Title: minC (Septum site-determining protein MinC) in Bacillus subtilis [Q01463]

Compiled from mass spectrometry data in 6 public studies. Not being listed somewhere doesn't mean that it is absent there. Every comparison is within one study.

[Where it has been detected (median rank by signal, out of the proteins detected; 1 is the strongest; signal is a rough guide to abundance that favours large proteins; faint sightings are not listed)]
* spores	no. 780 of 1800 (1 study)
* pellicle biofilm	no. 960 of 2500 (1 study)
* cultured cells	no. 1100 of 1800 (4 studies, 960 to 1200)